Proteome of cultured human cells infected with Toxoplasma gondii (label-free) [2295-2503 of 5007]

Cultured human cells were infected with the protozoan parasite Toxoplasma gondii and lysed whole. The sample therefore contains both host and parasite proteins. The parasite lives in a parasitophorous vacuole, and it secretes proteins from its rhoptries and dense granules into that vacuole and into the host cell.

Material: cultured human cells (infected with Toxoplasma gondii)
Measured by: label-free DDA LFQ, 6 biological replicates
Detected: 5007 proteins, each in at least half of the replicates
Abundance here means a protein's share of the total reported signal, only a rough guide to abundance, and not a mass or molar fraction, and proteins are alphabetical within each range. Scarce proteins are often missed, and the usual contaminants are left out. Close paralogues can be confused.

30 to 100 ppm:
Aladin (AAAS); Alanine--tRNA ligase, mitochondrial (AARS2); Abl interactor 1 (ABI1); Proline-rich AKT1 substrate 1 (AKT1S1); Anillin (ANLN); Amyloid beta precursor like protein 2 (APLP2); Arfaptin-2 (ARFIP2); ADP-ribosylation factor-like protein 3 (ARL3); Armadillo repeat-containing protein 6 (ARMC6); Actin-related protein 2/3 complex subunit 1B (ARPC1B); Actin-related protein 2/3 complex subunit 5-like protein (ARPC5L); ATP synthase mitochondrial F1 complex assembly factor 1 (ATPAF1); BAR/IMD domain-containing adapter protein 2 (BAIAP2); Protein bicaudal D homolog 2 (BICD2); BH3-interacting domain death agonist (BID); RecQ-like DNA helicase BLM (BLM); Nucleosome-remodeling factor subunit BPTF (BPTF); Cell adhesion molecule 1 (CADM1); Calcium/calmodulin-dependent protein kinase type II subunit delta (CAMK2D).
Histone-arginine methyltransferase CARM1 (CARM1); Chromobox protein homolog 8 (CBX8); CD2-associated protein (CD2AP); Cyclin-dependent kinase 11B (CDK11B/CDK11A); Cyclin-dependent kinase 12 (CDK12); Cytosolic iron-sulfur assembly component 2B (CIAO2B); N-acylneuraminate cytidylyltransferase (CMAS); Cap-specific mRNA (nucleoside-2'-O-)-methyltransferase 1 (CMTR1); Calponin-2 (CNN2); Cytochrome c oxidase assembly factor 6 homolog (COA6); Bifunctional coenzyme A synthase (COASY); RNA polymerase-associated protein CTR9 homolog (CTR9); Protein CutA (CUTA); Cytochrome b5 (CYB5A); CYFIP-related Rac1 interactor B (CYRIB); CXXC motif containing zinc binding protein (CZIB); Dynactin subunit 4 (DCTN4); DCN1-like protein 5 (DCUN1D5); Protein DDI1 homolog 2 (DDI2).
Pre-mRNA-splicing factor ATP-dependent RNA helicase PRP16 (DHX38); DnaJ homolog subfamily B member 11 (DNAJB11); DnaJ homolog subfamily B member 6 (DNAJB6); Dipeptidyl peptidase 3 (DPP3); EH domain-containing protein 4 (EHD4); Elongin-A (ELOA); Endoplasmic reticulum membrane protein complex subunit 7 (EMC7); Gamma-enolase (ENO2); Enolase-phosphatase E1 (ENOPH1); Exosome complex component RRP46 (EXOSC5); Exosome complex component RRP43 (EXOSC8); Exosome complex component RRP45 (EXOSC9); Protein FAM3C (FAM3C); Fermitin family homolog 2 (FERMT2); Four and a half LIM domains protein 1 (FHL1); Forkhead box protein K1 (FOXK1); 40S small subunit processome assembly factor 1 (FSAF1); Polypeptide N-acetylgalactosaminyltransferase 2 (GALNT2); Glucosamine-6-phosphate deaminase 1 (GNPDA1).
Golgi reassembly-stacking protein 2 (GORASP2); Glutathione S-transferase Mu 2 (GSTM2); GTP-binding protein 10 (GTPBP10); Very-long-chain (3R)-3-hydroxyacyl-CoA dehydratase 3 (HACD3); Protein HEXIM1 (HEXIM1); 3-hydroxyisobutyryl-CoA hydrolase, mitochondrial (HIBCH); HLA class I histocompatibility antigen, B alpha chain (HLA-B); Heterogeneous nuclear ribonucleoprotein L-like (HNRNPLL); Protein Hook homolog 1 (HOOK1); Hsp70-binding protein 1 (HSPBP1); Isocitrate dehydrogenase [NAD] subunit gamma, mitochondrial (IDH3G); Insulin-like growth factor 2 mRNA-binding protein 2 (IGF2BP2); U3 small nucleolar ribonucleoprotein protein IMP3 (IMP3); Uncharacterized protein KIAA1143 (KIAA1143); Kinesin-like protein KIF22 (KIF22); Ragulator complex protein LAMTOR3 (LAMTOR3); Protein lin-28 homolog B (LIN28B); Putative RNA-binding protein Luc7-like 1 (LUC7L); Acyl-protein thioesterase 1 (LYPLA1).
Complex III assembly factor LYRM7 (LYRM7); Microtubule-actin cross-linking factor 1, isoforms 1/2/3/4/5 (MACF1); Mitotic spindle assembly checkpoint protein MAD1 (MAD1L1); Protein MAK16 homolog (MAK16); Microtubule-associated protein 1S (MAP1S); Methyl-CpG-binding domain protein 1 (MBD1); NAD-dependent malic enzyme, mitochondrial (ME2); LRP chaperone MESD (MESD); N(6)-adenosine-methyltransferase catalytic subunit METTL3 (METTL3); Mitochondrial genome maintenance exonuclease 1 (MGME1); Corrinoid adenosyltransferase MMAB (MMAB); M-phase phosphoprotein 6 (MPHOSPH6); MORF4 family-associated protein 1 (MRFAP1); Large ribosomal subunit protein uL23m (MRPL23); Large ribosomal subunit protein mL51 (MRPL51); Small ribosomal subunit protein uS10m (MRPS10); Small ribosomal subunit protein uS15m (MRPS15); Large ribosomal subunit protein mL65 (MRPS30); Small ribosomal subunit protein mS33 (MRPS33).
RNA-binding protein Musashi homolog 2 (MSI2); ATP synthase F(0) complex subunit 8 (MT-ATP8); Myosin light chain 1/3, skeletal muscle isoform (MYL1/MYL3); NAD(P)H-hydrate epimerase (NAXE); NADH dehydrogenase [ubiquinone] 1 alpha subcomplex subunit 10, mitochondrial (NDUFA10); NADH dehydrogenase [ubiquinone] 1 alpha subcomplex subunit 13 (NDUFA13); NADH dehydrogenase [ubiquinone] 1 beta subcomplex subunit 3 (NDUFB3); NADH dehydrogenase [ubiquinone] 1 beta subcomplex subunit 7 (NDUFB7); Omega-amidase NIT2 (NIT2); Nucleolar complex protein 4 homolog (NOC4L); Nucleolar protein 11 (NOL11); Nucleolar protein 6 (NOL6); Nucleolar protein 8 (NOL8); GTPase NRas (NRAS); 5'-nucleotidase domain-containing protein 1 (NT5DC1); Nucleoporin NUP35 (NUP35); Opioid growth factor receptor (OGFR); Serine/threonine-protein kinase PAK 4 (PAK4); Poly(A)-specific ribonuclease PARN (PARN).
PRKC apoptosis WT1 regulator protein (PAWR); Programmed cell death protein 10 (PDCD10); Phosphorylated adapter RNA export protein (PHAX); PHD finger protein 3 (PHF3); PH-interacting protein (PHIP); Phosphatidylinositol transfer protein alpha isoform (PITPNA); Serine/threonine-protein kinase PLK1 (PLK1); DNA-directed RNA polymerase I subunit RPA49 (POLR1E); DNA-directed RNA polymerases I, II, and III subunit RPABC3 (POLR2H); DNA-directed RNA polymerase III subunit RPC5 (POLR3E); Serine/threonine-protein phosphatase PP1-beta catalytic subunit (PPP1CB); Serine/threonine-protein phosphatase 2A 55 kDa regulatory subunit B alpha isoform (PPP2R2A); Proteasome subunit beta type-3 (PSMB3); 26S proteasome non-ATPase regulatory subunit 8 (PSMD8); Prostaglandin E synthase 2 (PTGES2); Periodic tryptophan protein 1 homolog (PWP1); Rab3 GTPase-activating protein catalytic subunit (RAB3GAP1); Rac GTPase-activating protein 1 (RACGAP1); Ribosomal biogenesis factor (RBIS).
Replication factor C subunit 3 (RFC3); Replication factor C subunit 5 (RFC5); GTP-binding protein Rheb (RHEB); E3 ubiquitin-protein ligase RING1 (RING1); Ribonuclease H2 subunit B (RNASEH2B); Ribonuclease T2 (RNASET2); E3 ubiquitin-protein ligase RNF114 (RNF114); Ribose-5-phosphate isomerase (RPIA); Ribosomal protein eL22-like (RPL22L1); Ribonuclease P protein subunit p30 (RPP30); Remodeling and spacing factor 1 (RSF1); RNA 3'-terminal phosphate cyclase (RTCA); RNA polymerase-associated protein RTF1 homolog (RTF1); Deoxynucleoside triphosphate triphosphohydrolase SAMHD1 (SAMHD1); SAP30-binding protein (SAP30BP); Small COPII coat GTPase SAR1A (SAR1A); Septin-6 (SEPTIN6); Adapter SH3BGRL (SH3BGRL); Serine hydroxymethyltransferase, cytosolic (SHMT1).
Long-chain fatty acid transport protein 4 (SLC27A4); Synaptosomal-associated protein 23 (SNAP23); Sorting nexin-27 (SNX27); Signal recognition particle 19 kDa protein (SRP19); STING ER exit protein (STEEP1); Syntaxin-4 (STX4); Inactive C-alpha-formylglycine-generating enzyme 2 (SUMF2); Transcription elongation factor SPT4 (SUPT4H1); Putative myosin heavy chain (TGGT1_208370) from Toxoplasma gondii; Putative small GTP binding protein rab1a (TGGT1_214770) from Toxoplasma gondii; Glycoprotein (TGGT1_214790) from Toxoplasma gondii; phosphoserine transaminase (TGGT1_218780) from Toxoplasma gondii; protein disulfide-isomerase (TGGT1_224060) from Toxoplasma gondii; Rhoptry kinase family protein ROP11 (Incomplete catalytic triad) (TGGT1_227810) from Toxoplasma gondii; Peptidase M16 inactive domain-containing protein (TGGT1_227948) from Toxoplasma gondii; T-complex protein 1 subunit alpha (TGGT1_229990) from Toxoplasma gondii; protein-serine/threonine phosphatase (TGGT1_232340) from Toxoplasma gondii; PDI family protein (TGGT1_232410) from Toxoplasma gondii; Deoxyuridine 5'-triphosphate nucleotidohydrolase (TGGT1_233140) from Toxoplasma gondii.
Putative eukaryotic initiation factor-2 beta (TGGT1_235540) from Toxoplasma gondii; Uncharacterized protein (TGGT1_240060) from Toxoplasma gondii; CCT-beta (TGGT1_243710) from Toxoplasma gondii; Nuclear transport factor 2 (Ntf2) domain-containing protein (TGGT1_243960) from Toxoplasma gondii; Alveolin domain containing intermediate filament IMC12 (TGGT1_248700) from Toxoplasma gondii; Uncharacterized protein (TGGT1_263320) from Toxoplasma gondii; Phosphotransferase (TGGT1_265450) from Toxoplasma gondii; RNA recognition motif-containing protein (TGGT1_265530) from Toxoplasma gondii; HTH La-type RNA-binding domain-containing protein (TGGT1_268950) from Toxoplasma gondii; Eukaryotic translation initiation factor 3 subunit L (TGGT1_273460) from Toxoplasma gondii; Putative phosphate carrier (TGGT1_278990) from Toxoplasma gondii; peptidylprolyl isomerase (TGGT1_283850) from Toxoplasma gondii; Putative translation initiation factor SUI1 (TGGT1_286090) from Toxoplasma gondii; Chromatin target of PRMT1 protein C-terminal domain-containing protein (TGGT1_297430) from Toxoplasma gondii; T-complex protein 1 subunit eta (TGGT1_297500) from Toxoplasma gondii; Ribosomal protein RPL37A (TGGT1_300190) from Toxoplasma gondii; NTPase (TGGT1_408800) from Toxoplasma gondii; THO complex subunit 1 (THOC1); tRNA (guanine(6)-N(2))-methyltransferase THUMP3 (THUMPD3).
Cytotoxic granule associated RNA binding protein TIA1 (TIA1); Complex I assembly factor TIMMDC1, mitochondrial (TIMMDC1); TRAF-type zinc finger domain-containing protein 1 (TRAFD1); E3 ubiquitin-protein ligase TRIM33 (TRIM33); Pachytene checkpoint protein 2 homolog (TRIP13); Testis-specific Y-encoded-like protein 1 (TSPYL1); Ubiquitin-like domain-containing CTD phosphatase 1 (UBLCP1); UBX domain-containing protein 4 (UBXN4); E3 UFM1-protein ligase 1 (UFL1); Ubiquinol-cytochrome c reductase complex assembly factor 2 (UQCC2); Uroporphyrinogen decarboxylase (UROD); U3 small nucleolar RNA-associated protein 15 homolog (UTP15); Vacuolar protein sorting-associated protein 35 (VPS35); Vacuolar protein sorting-associated protein 4B (VPS4B); WASH complex subunit 2A (WASHC2A); Actin nucleation-promoting factor WASL (WASL); WD repeat-containing protein 82 (WDR82); 5'-3' exoribonuclease 1 (XRN1); Zinc finger matrin-type protein 2 (ZMAT2).